## CTHT_0073810, GTP-binding protein ypt5, Chaetomium thermophilum

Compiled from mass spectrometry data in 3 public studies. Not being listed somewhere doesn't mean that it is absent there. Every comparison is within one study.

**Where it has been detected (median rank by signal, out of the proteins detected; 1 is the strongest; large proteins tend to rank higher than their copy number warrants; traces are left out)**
- mycelium  rank 600 of 3700 (1 study)
- cultured cells  rank 1300 of 5000 (1 study)

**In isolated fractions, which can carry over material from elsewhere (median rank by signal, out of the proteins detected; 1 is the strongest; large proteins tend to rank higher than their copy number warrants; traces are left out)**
- cultured cells, high-molecular-weight SEC fractions  rank 490 of 3000 (1 study)